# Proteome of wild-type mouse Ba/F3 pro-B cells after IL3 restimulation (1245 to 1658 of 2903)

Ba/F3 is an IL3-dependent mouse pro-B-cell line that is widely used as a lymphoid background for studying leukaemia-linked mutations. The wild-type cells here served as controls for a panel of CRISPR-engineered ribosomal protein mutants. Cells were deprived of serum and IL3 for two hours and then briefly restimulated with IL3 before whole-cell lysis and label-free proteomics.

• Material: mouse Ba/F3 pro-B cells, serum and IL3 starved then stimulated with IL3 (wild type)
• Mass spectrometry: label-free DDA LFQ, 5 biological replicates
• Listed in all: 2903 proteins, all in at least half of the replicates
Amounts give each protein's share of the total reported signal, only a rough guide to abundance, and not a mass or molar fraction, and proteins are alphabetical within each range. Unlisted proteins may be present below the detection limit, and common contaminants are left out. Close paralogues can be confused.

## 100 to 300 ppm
Gene,Protein id
Acadsb,Q9DBL1
Acat2,Q8CAY6
Agps,Q8C0I1
Ap2m1,P84091
Cab39,Q06138
Casp8,O89110
Celf2,Q9Z0H4
Cops5,O35864
Cul1,Q9WTX6
Ddx56,Q9D0R4
Dhrs4,Q99LB2
Dhx36,Q8VHK9
Dis3,Q9CSH3
Dtymk,P97930
Ehd4,Q9EQP2
Elob,P62869
Elp1,Q7TT37
Elp2,Q91WG4
Eml2,Q7TNG5
FAM120A,Q6A0A9
Fbll1,Q80WS3
Fis1,Q9CQ92
Gatd3,Q9D172
Gfpt1,P47856
Gigyf2,Q6Y7W8
Gm20441,G3UYJ7
Gphn,Q8BUV3
Grpel1,Q99LP6
Gtpbp1,O08582
Hectd1,Q69ZR2
Hgh1,Q8C3I8
Hibadh,Q99L13
Hmgn5,Q9JL35
Hnrnph2,P70333
Ifitm2,Q99J93
Impa2,Q91UZ5
Ipo11,Q8K2V6
Irf2bp2,E9Q1P8
Itga2b,Q9QUM0
Jpt2,Q6PGH2
Lgals3bp,Q07797
Lsm12,Q9D0R8
Map1s,Q8C052
Mat2b,Q99LB6
Mtx2,O88441
Nedd8,P29595
Nploc4,P60670
Nudcd2,Q9CQ48
Nup160,Q9Z0W3
Pak1ip1,Q9DCE5
Pdcd6,P12815
Plrg1,Q922V4
Pmpca,Q9DC61
Pola1,P33609
Pola2,P33611
Ppp2r5d,Q7TNL5
Prkar1a,Q9DBC7
Prodh,Q9WU79
Pura,P42669
Rrs1,Q9CYH6
Saal1,Q9D2C2
Sec61a1,P61620
Sf3b5,Q923D4
Sf3b6,P59708
Sh3bgrl3,Q91VW3
Sipa1l1,Q8C0T5
Snrpb2,Q9CQI7
Snrpg,P62309
Snx1,Q9WV80
Spr,Q64105
Thoc2,B1AZI6
Tjp2,Q9Z0U1
Ufm1,P61961
Usp10,P52479
Usp15,Q8R5H1
Utp4,Q8R2N2
Vbp1,P61759
Vps29,Q9QZ88
Wbp11,Q923D5
Wdr75,Q3U821
Zc3h15,Q3TIV5

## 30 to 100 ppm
Gene name,Accession
Aacs,Q9D2R0
Aarsd1,Q3THG9
Aatf,Q9JKX4
Abcb7,Q61102
Acadm,P45952
Acsl4,Q9QUJ7
Add1,Q9QYC0
Adrm1,Q9JKV1
Ak4,Q9WUR9
Akap8,Q9DBR0
Anapc1,P53995
Ankfy1,Q810B6
Ap1m1,P35585
Arf4,P61750
Arf5,P84084
Arf6,P62331
Arfgap2,Q99K28
Arid1a,A2BH40
Arih1,Q9Z1K5
Arl1,P61211
Arl2,Q9D0J4
Arpp19,P56212
Atad3a,Q925I1
Atp2a3,Q64518
Atp5mf,P56135
Atp6v0d1,P51863
Atp6v1h,Q8BVE3
Bak1,O08734
Bax,Q07813
Bccip,Q9CWI3
Bin2,D3Z6Q9
Blvrb,Q923D2
Bola2,Q8BGS2
Brcc3,P46737
Bud31,Q6PGH1
Capn2,O08529
Cbfb,Q08024
Cct6b,Q61390
Cd44,P15379
Cdc23,Q8BGZ4
Cebpz,P53569
Cep55,Q8BT07
Cfdp1,O88271
Chchd3,Q9CRB9
Chmp5,Q9D7S9
Clpb,Q60649
Cnpy2,Q9QXT0
Colgalt1,Q8K297
Comt,O88587
Copg2,Q9QXK3
Cops7a,Q9CZ04
Cpne3,Q8BT60
Cpsf1,Q9EPU4
Crkl,P47941
Cstf1,Q99LC2
Cstf3,Q99LI7
Ctbp1,O88712
Ctbp2,P56546
Cul2,Q9D4H8
Cul4b,A2A432
Cwf19l1,Q8CI33
Cyb5a,P56395
Dbt,P53395
Dcaf8l,A2AHY8
Ddt,O35215
Ddx20,Q9JJY4
Ddx54,Q8K4L0
Dhcr24,Q8VCH6
Dnajc3,Q91YW3
Dnajc9,Q91WN1
Dnttip2,Q8R2M2
Ebna1bp2,Q9D903
Ech1,O35459
Edf1,Q9JMG1
Eef1e1,Q9D1M4
Eif2b1,Q99LC8
Eif2b2,Q99LD9
Eif2b3,B1AUN2
Eif2b4,Q61749
Emg1,O35130
Eml4,Q3UMY5
Ermp1,Q3UVK0
Exosc10,P56960
Exosc2,Q8VBV3
Exosc3,Q7TQK4
Faf1,P54731
Fam136a,Q9CR98
Fam98a,Q3TJZ6
Far1,Q922J9
Fdxr,Q61578
Fkbp5,Q64378
Gaa,P70699
Gatad2b,Q8VHR5
Gemin4,Q6P6L6
Glrx5,Q80Y14
Glyr1,Q922P9
Gnas,Q6R0H7
Gorasp2,Q99JX3
Gps1,Q99LD4
Grhpr,Q91Z53
Gtf2f1,Q3THK3
Gys1,Q9Z1E4
Hccs,P53702
Hdac2,P70288
Hdhd2,Q3UGR5
Herc4,Q6PAV2
Hexim1,Q8R409
Hmga1,P17095
Hspa4l,P48722
Hypk,Q9CR41
Ik,Q9Z1M8
Ints3,Q7TPD0
Ipo8,Q7TMY7
Isoc1,Q91V64
Isoc2a,P85094
Itgb2,P11835
Jpt1,P97825
Kcnab2,P62482
Kif15,Q6P9L6
Kif4,P33174
Krr1,Q8BGA5
Kti12,Q9D1R2
Lamp2,P17047
Limd2,Q8BGB5
Lmnb2,P21619
Lnpep,Q8C129
Lpxn,Q99N69
Lrrfip1,Q3UZ39
Lsm6,P62313
Lsm7,Q9CQQ8
Lsm8,Q6ZWM4
Ltn1,Q6A009
Lypla1,P97823
Lypla2,Q9WTL7
Mak16,Q8BGS0
Manf,Q9CXI5
Map2k4,P47809
Mbd3,Q9Z2D8
Mcts1,Q9DB27
Mesd,Q9ERE7
Micos13,Q8R404
Mphosph10,Q810V0
Mrpl37,Q921S7
Mrps22,Q9CXW2
Mrps9,Q9D7N3
Msi2,Q920Q6
Mta1,Q8K4B0
Mtch2,Q791V5
Mvp,Q9EQK5
Myo1c,Q9WTI7
Naa25,Q8BWZ3
Naxe,Q8K4Z3
Nbeal2,Q6ZQA0
Nckap1l,Q8K1X4
Ncstn,P57716
Ndrg3,Q9QYF9
Ndufa9,Q9DC69
Ndufab1,Q9CR21
Ndufb10,Q9DCS9
Ndufs2,Q91WD5
Ndufs6,P52503
Ndufv2,Q9D6J6
Nip7,Q9CXK8
Nit2,Q9JHW2
Nnt,Q61941
Nob1,Q8BW10
Noc2l,Q9WV70
Noc4l,Q8BHY2
Nol11,Q8BJW5
Nop16,Q9CPT5
Nop53,Q8BK35
Npepl1,Q6NSR8
Nt5c3b,Q3UFY7
Nudcd1,Q6PIP5
Nudcd3,Q8R1N4
Nup107,Q8BH74
Nup37,Q9CWU9
Nup54,Q8BTS4
Nup88,Q8CEC0
Nvl,Q9DBY8
Pacsin2,Q9WVE8
Paip2,Q9D6V8
Pals2,Q9JLB0
Pcca,Q91ZA3
Pcmt1,P23506
Pcyox1l,Q8C7K6
Pdcd10,Q8VE70
Pds5b,Q4VA53
Pdxk,Q8K183
Pelp1,Q9DBD5
Pfdn1,Q9CWM4
Pgrmc1,O55022
Phf5a,P83870
Pitpnb,P53811
Pla2g4a,P47713
Pml,Q60953
Pmm2,Q9Z2M7
Pmpcb,Q9CXT8
Pold2,O35654
Poldip3,Q8BG81
Polr1a,O35134
Polr2i,P60898
Ppa2,Q91VM9
Ppie,Q9QZH3
Ppif,Q99KR7
Ppih,Q9D868
Ppil4,Q9CXG3
Ppp1cb,P62141
Ppp1r8,Q8R3G1
Ppp3ca,P63328
Ppp3r1,Q63810
Ppp4r2,Q0VGB7
Ppp4r3a,Q6P2K6
Ppp5c,Q60676
Ppp6r1,Q7TSI3
Pqbp1,Q91VJ5
Prkacb,P68181
Prmt3,Q922H1
Prpf3,Q922U1
Prpf4,Q9DAW6
Prpf6,Q91YR7
Prpsap1,Q9D0M1
Psmb9,P28076
Pspc1,Q8R326
Ptgr2,Q8VDQ1
Ptma,P26350
Ptpn7,Q8BUM3
Ptrh2,Q8R2Y8
Pwp1,Q99LL5
Pwp2,Q8BU03
Pycr3,Q9DCC4
Rab10,P61027
Rab18,P35293
Rad50,P70388
Ranbp3,Q9CT10
Rap1gds1,E9Q912
Rbm10,Q99KG3
Rbm17,Q8JZX4
Rbm28,Q8CGC6
Rbpj,P31266
Rfc1,P35601
Rfc3,Q8R323
Rfk,Q8CFV9
Rif1,Q6PR54
Rnaseh2a,Q9CWY8
Rnmt,Q9D0L8
Rnps1,Q99M28
Rpl29,P47915
Rpl7l1,Q9D8M4
Rpp30,O88796
Rps6ka3,P18654
Rrp1b,Q91YK2
Rrp9,Q91WM3
Rtn3,Q9ES97
Samm50,Q8BGH2
Sap18,O55128
Sart3,Q9JLI8
Sbno1,Q689Z5
Scfd1,Q8BRF7
Scp2,P32020
Sec22b,O08547
Sf3a2,Q62203
Sgta,Q8BJU0
Shoc2,O88520
Slc16a1,P53986
Slc1a5,P51912
Slc25a1,Q8JZU2
Slc25a13,Q9QXX4
Slc2a3,P32037
Slc7a1,Q09143
Sltm,Q8CH25
Smarcb1,Q9Z0H3
Smarce1,O54941
Smndc1,Q8BGT7
Snap23,O09044
Snrpc,Q62241
Snx3,O70492
Srp14,P16254
Srp19,Q9D7A6
Srsf11,E9Q6E5
Ssu72,Q9CY97
Stat1,P42225
Stat5a,P42230
Stt3a,P46978
Sun2,Q8BJS4
Surf4,Q64310
Swap70,Q6A028
Taf15,Q8BQ46
Tbca,P48428
Tbcb,Q9D1E6
Tbl1x,Q9QXE7
Thoc1,Q8R3N6
Timm44,O35857
Timm50,Q9D880
Tiprl,Q8BH58
Tm9sf2,P58021
Tmed2,Q9R0Q3
Tmed9,Q99KF1
Tmem33,Q9CR67
Tomm34,Q9CYG7
Tpd52,Q62393
Trim25,Q61510
Trip13,Q3UA06
Trmt61a,Q80XC2
Twf1,Q91YR1
Txn2,P97493
Txndc17,Q9CQM5
Uap1l1,Q3TW96
Uba3,Q8C878
Ube2e1,P52482
Ube2e3,P52483
Ubqln2,Q9QZM0
Ugp2,Q91ZJ5
Usp19,Q3UJD6
Usp47,Q8BY87
Usp9x,P70398
Utp14a,Q640M1
Vamp8,O70404
Vma22,Q8VE99
Vps25,Q9CQ80
Vwa5a,Q99KC8
Wapl,Q65Z40
Wdhd1,P59328
Wdr5,P61965
Wdr82,Q8BFQ4
Xab2,Q9DCD2
Xpo7,Q9EPK7
Yme1l1,O88967
Ythdf2,Q91YT7
Zmpste24,Q80W54
Znf207,Q9JMD0
Zpr1,Q62384
Zw10,O54692